# SLC49A3 ATP synthase subunit e, mitochondrial, Equus caballus

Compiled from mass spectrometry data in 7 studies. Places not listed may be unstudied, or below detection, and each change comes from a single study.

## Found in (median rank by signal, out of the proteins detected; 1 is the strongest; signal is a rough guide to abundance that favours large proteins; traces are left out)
- sperm [no. 70 of 180 (1 study)]
- left ventricle [no. 380 of 2700 (1 study)]
- left atrium [no. 420 of 2800 (2 studies, 320 to 520)]
- right atrium [no. 520 of 3000 (1 study)]
- deep digital flexor tendon [no. 860 of 3900 (1 study)]
- articular cartilage [no. 970 of 3000 (1 study)]
- superficial digital flexor tendon [no. 1200 of 4600 (1 study)]
- endometrium [no. 910 of 2000 (1 study)]
- common digital extensor tendon [no. 1300 of 3800 (1 study)]
- myofibroblasts [no. 1800 of 3200 (1 study)]